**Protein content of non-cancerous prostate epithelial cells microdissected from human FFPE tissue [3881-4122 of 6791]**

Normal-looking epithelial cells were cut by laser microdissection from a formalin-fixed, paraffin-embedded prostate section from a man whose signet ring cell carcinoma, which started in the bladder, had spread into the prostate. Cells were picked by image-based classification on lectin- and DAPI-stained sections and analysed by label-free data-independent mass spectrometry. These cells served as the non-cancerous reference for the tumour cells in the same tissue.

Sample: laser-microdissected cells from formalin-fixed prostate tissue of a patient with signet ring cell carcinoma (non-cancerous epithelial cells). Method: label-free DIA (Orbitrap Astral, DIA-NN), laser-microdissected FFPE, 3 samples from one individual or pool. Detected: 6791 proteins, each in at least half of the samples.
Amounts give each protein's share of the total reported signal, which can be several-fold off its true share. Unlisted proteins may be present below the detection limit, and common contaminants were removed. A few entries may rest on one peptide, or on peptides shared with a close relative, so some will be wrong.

| gene name | protein name | abundance (ppm) | detected in |
| --- | --- | --- | --- |
| POLR2I | DNA-directed RNA polymerase II subunit RPB9 | 24 | 3/3 |
| INTS3 | Integrator complex subunit 3 | 24 | 3/3 |
| PHKA2 | Phosphorylase b kinase regulatory subunit alpha, liver isoform | 24 | 3/3 |
| CUL2 | Cullin-2 | 24 | 3/3 |
| DCAF1 | DDB1- and CUL4-associated factor 1 | 24 | 3/3 |
| RAC3 | Ras-related C3 botulinum toxin substrate 3 | 24 | 3/3 |
| RAB24 | Ras-related protein Rab-24 | 24 | 3/3 |
| ATG5 | Autophagy protein 5 | 24 | 3/3 |
| F9 | Coagulation factor IX | 24 | 3/3 |
| H1-1 | Histone H1.1 | 24 | 3/3 |
| FRYL | Protein furry homolog-like | 24 | 3/3 |
| SCOC | Short coiled-coil protein | 24 | 3/3 |
| BAIAP2L1 | BAR/IMD domain-containing adapter protein 2-like 1 | 24 | 3/3 |
| METTL13 | eEF1A lysine and N-terminal methyltransferase | 24 | 3/3 |
| ERMP1 | Endoplasmic reticulum metallopeptidase 1 | 24 | 3/3 |
| PEX14 | Peroxisomal membrane protein PEX14 | 24 | 3/3 |
| NFYB | Nuclear transcription factor Y subunit beta | 24 | 3/3 |
| TRIM36 | E3 ubiquitin-protein ligase TRIM36 | 24 | 3/3 |
| HDAC6 | Protein deacetylase HDAC6 | 24 | 3/3 |
| SMAP | Small acidic protein | 24 | 3/3 |
| THTPA | Thiamine-triphosphatase | 24 | 3/3 |
| BOLA3 | BolA-like protein 3 | 24 | 3/3 |
| VBP1 | Prefoldin subunit 3 | 24 | 3/3 |
| SLC25A25 | Mitochondrial adenyl nucleotide antiporter SLC25A25 | 24 | 3/3 |
| RIGI | Antiviral innate immune response receptor RIG-I | 24 | 3/3 |
| SDSL | Serine dehydratase-like | 24 | 3/3 |
| MYO18A | Unconventional myosin-XVIIIa | 24 | 3/3 |
| GGA1 | ADP-ribosylation factor-binding protein GGA1 | 24 | 3/3 |
| PAFAH2 | Platelet-activating factor acetylhydrolase 2, cytoplasmic | 24 | 3/3 |
| STBD1 | Starch-binding domain-containing protein 1 | 24 | 3/3 |
| REEP3 | Receptor expression-enhancing protein 3 | 24 | 3/3 |
| NDUFA3 | NADH dehydrogenase [ubiquinone] 1 alpha subcomplex subunit 3 | 24 | 3/3 |
| WDR36 | WD repeat-containing protein 36 | 24 | 3/3 |
| GTF3C3 | General transcription factor 3C polypeptide 3 | 24 | 3/3 |
| NCBP3 | Nuclear cap-binding protein subunit 3 | 24 | 3/3 |
| GNE | Bifunctional UDP-N-acetylglucosamine 2-epimerase/N-acetylmannosamine kinase | 24 | 3/3 |
| TMEM168 | Transmembrane protein 168 | 24 | 3/3 |
| GATAD2A | Transcriptional repressor p66-alpha | 24 | 3/3 |
| REPS1 | RalBP1-associated Eps domain-containing protein 1 | 24 | 3/3 |
| WDR43 | WD repeat-containing protein 43 | 24 | 3/3 |
| BCL2L13 | Bcl-2-like protein 13 | 24 | 3/3 |
| EPB41L5 | Band 4.1-like protein 5 | 24 | 3/3 |
| INF2 | Inverted formin-2 | 24 | 3/3 |
| GPAA1 | GPI-anchor transamidase component GPAA1 | 24 | 3/3 |
| HMBS | Porphobilinogen deaminase | 24 | 3/3 |
| TMEM238 | Transmembrane protein 238 | 24 | 3/3 |
| CMTM6 | CKLF-like MARVEL transmembrane domain-containing protein 6 | 24 | 3/3 |
| CYP4F22 | Ultra-long-chain fatty acid omega-hydroxylase | 24 | 3/3 |
| BIRC6 | Dual E2 ubiquitin-conjugating enzyme/E3 ubiquitin-protein ligase BIRC6 | 24 | 3/3 |
| QTRT1 | Queuine tRNA-ribosyltransferase catalytic subunit 1 | 24 | 3/3 |
| ARVCF | Splicing regulator ARVCF | 24 | 3/3 |
| HECTD3 | E3 ubiquitin-protein ligase HECTD3 | 24 | 3/3 |
| MPDZ | Multiple PDZ domain protein | 24 | 3/3 |
| LRCH4 | Leucine-rich repeat and calponin homology domain-containing protein 4 | 24 | 3/3 |
| CCDC134 | Coiled-coil domain-containing protein 134 | 24 | 3/3 |
| TMEM179B | Transmembrane protein 179B | 24 | 3/3 |
| RNF113A | E3 ubiquitin-protein ligase RNF113A | 24 | 3/3 |
| TEX10 | Testis-expressed protein 10 | 24 | 3/3 |
| SHPRH | E3 ubiquitin-protein ligase SHPRH | 24 | 2/3 |
| SBF1 | Myotubularin-related protein 5 | 24 | 3/3 |
| SLC12A7 | Solute carrier family 12 member 7 | 24 | 3/3 |
| AIFM2 | Ferroptosis suppressor protein 1 | 24 | 3/3 |
| RBM15B | Putative RNA-binding protein 15B | 24 | 3/3 |
| BPTF | Nucleosome-remodeling factor subunit BPTF | 24 | 3/3 |
| D2HGDH | D-2-hydroxyglutarate dehydrogenase, mitochondrial | 24 | 3/3 |
| VPS28 | Vacuolar protein sorting-associated protein 28 homolog | 24 | 3/3 |
| EXOSC8 | Exosome complex component RRP43 | 24 | 3/3 |
| RRAGC | Ras-related GTP-binding protein C | 24 | 3/3 |
| ABCG2 | Broad substrate specificity ATP-binding cassette transporter ABCG2 | 24 | 3/3 |
| LRRC40 | Leucine-rich repeat-containing protein 40 | 24 | 3/3 |
| LMCD1 | LIM and cysteine-rich domains protein 1 | 24 | 3/3 |
| ATP6AP2 | Renin receptor | 24 | 3/3 |
| EDC3 | Enhancer of mRNA-decapping protein 3 | 24 | 3/3 |
| H2BC1 | Histone H2B type 1-A | 24 | 3/3 |
| NCOR2 | Nuclear receptor corepressor 2 | 24 | 3/3 |
| TIMM21 | Mitochondrial import inner membrane translocase subunit Tim21 | 24 | 3/3 |
| NTPCR | Cancer-related nucleoside-triphosphatase | 24 | 3/3 |
| RBM33 | RNA-binding protein 33 | 24 | 3/3 |
| NRM | Nurim | 24 | 3/3 |
| POMGNT1 | Protein O-linked-mannose beta-1,2-N-acetylglucosaminyltransferase 1 | 24 | 3/3 |
| SEMA3C | Semaphorin-3C | 24 | 3/3 |
| TRAFD1 | TRAF-type zinc finger domain-containing protein 1 | 24 | 3/3 |
| MED23 | Mediator of RNA polymerase II transcription subunit 23 | 24 | 3/3 |
| ACP6 | Lysophosphatidic acid phosphatase type 6 | 24 | 3/3 |
| HLA-DQB1 | HLA class II histocompatibility antigen, DQ beta 1 chain | 24 | 3/3 |
| CGNL1 | Cingulin-like protein 1 | 24 | 3/3 |
| SEL1L | Protein sel-1 homolog 1 | 24 | 3/3 |
| C1QA | Complement C1q subcomponent subunit A | 23 | 3/3 |
| TBC1D10A | TBC1 domain family member 10A | 23 | 3/3 |
| OMA1 | Metalloendopeptidase OMA1, mitochondrial | 23 | 3/3 |
| ESRP2 | Epithelial splicing regulatory protein 2 | 23 | 3/3 |
| TTC38 | Tetratricopeptide repeat protein 38 | 23 | 3/3 |
| MSTO1 | Protein misato homolog 1 | 23 | 3/3 |
| COMMD7 | COMM domain-containing protein 7 | 23 | 3/3 |
| HIGD1A | HIG1 domain family member 1A, mitochondrial | 23 | 3/3 |
| ADSL | Adenylosuccinate lyase | 23 | 3/3 |
| ATP11C | Phospholipid-transporting ATPase IG | 23 | 3/3 |
| RDH13 | Retinol dehydrogenase 13 | 23 | 3/3 |
| EEF1A2 | Elongation factor 1-alpha 2 | 23 | 3/3 |
| NUBP2 | Cytosolic Fe-S cluster assembly factor NUBP2 | 23 | 3/3 |
| PEX5 | Peroxisomal targeting signal 1 receptor | 23 | 3/3 |
| METTL14 | N(6)-adenosine-methyltransferase non-catalytic subunit METTL14 | 23 | 3/3 |
| DVL1P1 | Putative segment polarity protein dishevelled homolog DVL1P1 | 23 | 3/3 |
| SLC15A2 | Solute carrier family 15 member 2 | 23 | 3/3 |
| SUN1 | SUN domain-containing protein 1 | 23 | 3/3 |
| TANK | TRAF family member-associated NF-kappa-B activator | 23 | 3/3 |
| THY1 | Thy-1 membrane glycoprotein | 23 | 3/3 |
| STK38L | Serine/threonine-protein kinase 38-like | 23 | 3/3 |
| AK6 | Adenylate kinase isoenzyme 6 | 23 | 3/3 |
| ADH1B | All-trans-retinol dehydrogenase [NAD(+)] ADH1B | 23 | 3/3 |
| EPHA8 | Ephrin type-A receptor 8 | 23 | 3/3 |
| PLG | Plasminogen | 23 | 3/3 |
| LAMTOR5 | Ragulator complex protein LAMTOR5 | 23 | 3/3 |
| GBP1 | Guanylate-binding protein 1 | 23 | 3/3 |
| SAP130 | Histone deacetylase complex subunit SAP130 | 23 | 3/3 |
| ANKMY2 | Ankyrin repeat and MYND domain-containing protein 2 | 23 | 3/3 |
| NFIX | Nuclear factor 1 X-type | 23 | 3/3 |
| TRIM26 | Tripartite motif-containing protein 26 | 23 | 3/3 |
| WNK3 | Serine/threonine-protein kinase WNK3 | 23 | 3/3 |
| EPB41 | Protein 4.1 | 23 | 3/3 |
| TMEM102 | Transmembrane protein 102 | 23 | 3/3 |
| COMP | Cartilage oligomeric matrix protein | 23 | 3/3 |
| DOCK1 | Dedicator of cytokinesis protein 1 | 23 | 3/3 |
| MTIF2 | Translation initiation factor IF-2, mitochondrial | 23 | 3/3 |
| PEX3 | Peroxisomal biogenesis factor 3 | 23 | 3/3 |
| NT5DC3 | 5'-nucleotidase domain-containing protein 3 | 23 | 3/3 |
| DNAAF5 | Dynein axonemal assembly factor 5 | 23 | 3/3 |
| MZB1 | Marginal zone B- and B1-cell-specific protein | 23 | 3/3 |
| CHD3 | Chromodomain-helicase-DNA-binding protein 3 | 23 | 3/3 |
| AKAP8 | A-kinase anchor protein 8 | 23 | 3/3 |
| EPS8 | Epidermal growth factor receptor kinase substrate 8 | 23 | 3/3 |
| RAB11FIP1 | Rab11 family-interacting protein 1 | 23 | 3/3 |
| CRTAC1 | Cartilage acidic protein 1 | 23 | 3/3 |
| UBE2J1 | Ubiquitin-conjugating enzyme E2 J1 | 23 | 3/3 |
| LCMT1 | Leucine carboxyl methyltransferase 1 | 23 | 3/3 |
| EMG1 | Ribosomal RNA small subunit methyltransferase NEP1 | 23 | 3/3 |
| PLD1 | Phospholipase D1 | 23 | 3/3 |
| BLMH | Bleomycin hydrolase | 23 | 3/3 |
| SUDS3 | Sin3 histone deacetylase corepressor complex component SDS3 | 23 | 3/3 |
| GNPTG | N-acetylglucosamine-1-phosphotransferase subunit gamma | 23 | 3/3 |
| DECR2 | Peroxisomal 2,4-dienoyl-CoA reductase [(3E)-enoyl-CoA-producing] | 23 | 3/3 |
| TRMT2A | tRNA (uracil-5-)-methyltransferase homolog A | 23 | 3/3 |
| MCM4 | DNA replication licensing factor MCM4 | 23 | 3/3 |
| LACTB2 | Endoribonuclease LACTB2 | 23 | 3/3 |
| DCUN1D5 | DCN1-like protein 5 | 23 | 3/3 |
| CHRAC1 | Chromatin accessibility complex protein 1 | 23 | 3/3 |
| STRIP1 | Striatin-interacting protein 1 | 23 | 3/3 |
| ALDH16A1 | Aldehyde dehydrogenase family 16 member A1 | 23 | 3/3 |
| PNP | Purine nucleoside phosphorylase | 23 | 3/3 |
| RPTOR | Regulatory-associated protein of mTOR | 23 | 3/3 |
| ACYP2 | Acylphosphatase-2 | 23 | 3/3 |
| CNOT9 | CCR4-NOT transcription complex subunit 9 | 23 | 3/3 |
| ZMIZ1 | Zinc finger MIZ domain-containing protein 1 | 23 | 3/3 |
| KIF21A | Kinesin-like protein KIF21A | 23 | 3/3 |
| CEP112 | Centrosomal protein of 112 kDa | 23 | 2/3 |
| MRPS35 | Small ribosomal subunit protein mS35 | 23 | 3/3 |
| EXD2 | Exonuclease 3'-5' domain-containing protein 2 | 23 | 3/3 |
| LRRC57 | Leucine-rich repeat-containing protein 57 | 23 | 3/3 |
| CLCN3 | H(+)/Cl(-) exchange transporter 3 | 23 | 3/3 |
| ANKHD1 | Ankyrin repeat and KH domain-containing protein 1 | 23 | 3/3 |
| ABR | Active breakpoint cluster region-related protein | 23 | 3/3 |
| PFDN4 | Prefoldin subunit 4 | 23 | 3/3 |
| PLA1A | Phospholipase A1 member A | 23 | 2/3 |
| CTH | Cystathionine gamma-lyase | 23 | 3/3 |
| PRPF39 | Pre-mRNA-processing factor 39 | 23 | 3/3 |
| STAG1 | Cohesin subunit SA-1 | 23 | 3/3 |
| ARL5A | ADP-ribosylation factor-like protein 5A | 23 | 3/3 |
| ERLEC1 | Endoplasmic reticulum lectin 1 | 23 | 3/3 |
| SYTL5 | Synaptotagmin-like protein 5 | 23 | 3/3 |
| ZZEF1 | Zinc finger ZZ-type and EF-hand domain-containing protein 1 | 23 | 3/3 |
| SLC30A5 | Proton-coupled zinc antiporter SLC30A5 | 23 | 3/3 |
| ARHGAP5 | Rho GTPase-activating protein 5 | 23 | 3/3 |
| MZT1 | Mitotic-spindle organizing protein 1 | 23 | 3/3 |
| TFCP2 | Alpha-globin transcription factor CP2 | 23 | 3/3 |
| MACO1 | Macoilin | 23 | 3/3 |
| PPM1F | Protein phosphatase 1F | 23 | 3/3 |
| HEATR1 | HEAT repeat-containing protein 1 | 23 | 3/3 |
| RABGEF1 | Rab5 GDP/GTP exchange factor | 23 | 3/3 |
| EPN1 | Epsin-1 | 23 | 3/3 |
| MIX23 | Protein MIX23 | 23 | 3/3 |
| PSMG1 | Proteasome assembly chaperone 1 | 23 | 3/3 |
| THOC7 | THO complex subunit 7 | 23 | 3/3 |
| ITSN2 | Intersectin-2 | 23 | 3/3 |
| PYGM | Glycogen phosphorylase, muscle form | 23 | 3/3 |
| CSTF2T | Cleavage stimulation factor subunit 2 tau variant | 23 | 3/3 |
| EMX2 | Homeobox protein EMX2 | 23 | 2/3 |
| NOP10 | H/ACA ribonucleoprotein complex subunit 3 | 23 | 3/3 |
| PLEKHA1 | Pleckstrin homology domain-containing family A member 1 | 23 | 3/3 |
| IGKV2D-24/IGKV2-24 | Probable non-functional immunoglobulin kappa variable 2D-24 | 23 | 3/3 |
| DYNC2H1 | Cytoplasmic dynein 2 heavy chain 1 | 23 | 3/3 |
| NOB1 | RNA-binding protein NOB1 | 23 | 3/3 |
| GTF3C4 | General transcription factor 3C polypeptide 4 | 23 | 3/3 |
| TRIP10 | Cdc42-interacting protein 4 | 22 | 3/3 |
| CHD2 | Chromodomain-helicase-DNA-binding protein 2 | 22 | 3/3 |
| UBE2R2 | Ubiquitin-conjugating enzyme E2 R2 | 22 | 3/3 |
| POLR2M | DNA-directed RNA polymerase II subunit GRINL1A | 22 | 3/3 |
| HACL1 | 2-hydroxyacyl-CoA lyase 1 | 22 | 3/3 |
| AP1S3 | AP-1 complex subunit sigma-3 | 22 | 3/3 |
| EARS2 | Nondiscriminating glutamyl-tRNA synthetase EARS2, mitochondrial | 22 | 3/3 |
| BORCS6 | BLOC-1-related complex subunit 6 | 22 | 3/3 |
| TTC39A | Tetratricopeptide repeat protein 39A | 22 | 3/3 |
| LNPEP | Leucyl-cystinyl aminopeptidase | 22 | 3/3 |
| SLC30A1 | Proton-coupled zinc antiporter SLC30A1 | 22 | 3/3 |
| CCDC127 | Coiled-coil domain-containing protein 127 | 22 | 3/3 |
| MYL6B | Myosin light chain 6B | 22 | 3/3 |
| CLSTN1 | Calsyntenin-1 | 22 | 3/3 |
| IGHV6-1 | Immunoglobulin heavy variable 6-1 | 22 | 3/3 |
| DOCK2 | Dedicator of cytokinesis protein 2 | 22 | 3/3 |
| AKR1C3 | Aldo-keto reductase family 1 member C3 | 22 | 3/3 |
| NAA16 | N-alpha-acetyltransferase 16, NatA auxiliary subunit | 22 | 3/3 |
| CHD1L | Chromodomain-helicase-DNA-binding protein 1-like | 22 | 3/3 |
| PSPH | Phosphoserine phosphatase | 22 | 3/3 |
| RNF181 | E3 ubiquitin-protein ligase RNF181 | 22 | 3/3 |
| CCDC86 | Coiled-coil domain-containing protein 86 | 22 | 3/3 |
| GPX3 | Glutathione peroxidase 3 | 22 | 3/3 |
| CTDSP1 | Carboxy-terminal domain RNA polymerase II polypeptide A small phosphatase 1 | 22 | 3/3 |
| MBLAC2 | Acyl-coenzyme A thioesterase MBLAC2 | 22 | 3/3 |
| CBLL1 | E3 ubiquitin-protein ligase Hakai | 22 | 3/3 |
| SPINT2 | Kunitz-type protease inhibitor 2 | 22 | 3/3 |
| MRPL57 | Large ribosomal subunit protein mL63 | 22 | 3/3 |
| MECR | Enoyl-[acyl-carrier-protein] reductase, mitochondrial | 22 | 3/3 |
| RASAL1 | RasGAP-activating-like protein 1 | 22 | 2/3 |
| AKT2 | RAC-beta serine/threonine-protein kinase | 22 | 3/3 |
| CARD19 | Caspase recruitment domain-containing protein 19 | 22 | 3/3 |
| SEPSECS | O-phosphoseryl-tRNA(Sec) selenium transferase | 22 | 3/3 |
| RBM28 | RNA-binding protein 28 | 22 | 3/3 |
| HAAO | 3-hydroxyanthranilate 3,4-dioxygenase | 22 | 3/3 |
| WDR55 | WD repeat-containing protein 55 | 22 | 3/3 |
| TFB2M | Dimethyladenosine transferase 2, mitochondrial | 22 | 3/3 |
| ZC3H13 | Zinc finger CCCH domain-containing protein 13 | 22 | 3/3 |
| GNAI1 | Guanine nucleotide-binding protein G(i) subunit alpha-1 | 22 | 3/3 |
| COMMD10 | COMM domain-containing protein 10 | 22 | 3/3 |
| AGAP3 | Arf-GAP with GTPase, ANK repeat and PH domain-containing protein 3 | 22 | 3/3 |
| NPEPL1 | Probable aminopeptidase NPEPL1 | 22 | 3/3 |
| VIRMA | Protein virilizer homolog | 22 | 3/3 |
| PTPRM | Receptor-type tyrosine-protein phosphatase mu | 22 | 3/3 |
| MEAF6 | Chromatin modification-related protein MEAF6 | 22 | 3/3 |
| WIPI2 | WD repeat domain phosphoinositide-interacting protein 2 | 22 | 3/3 |
| NUDT18 | 8-oxo-dGDP phosphatase NUDT18 | 22 | 3/3 |
| TIMP3 | Metalloproteinase inhibitor 3 | 22 | 3/3 |
| UBR5 | E3 ubiquitin-protein ligase UBR5 | 22 | 3/3 |
| FAM98A | Protein FAM98A | 22 | 3/3 |